Danio rerio ptpn6 (Tyrosine-protein phosphatase non-receptor type)

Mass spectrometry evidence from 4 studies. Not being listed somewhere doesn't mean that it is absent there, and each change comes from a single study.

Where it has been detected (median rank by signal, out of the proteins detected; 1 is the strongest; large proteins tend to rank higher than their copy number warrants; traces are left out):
  gastrointestinal tract — #730 of 1700 (1 study)
  sperm — #1600 of 4700 (1 study)
  larval trunk — #2600 of 5700 (1 study)
  liver — #3100 of 5200 (1 study)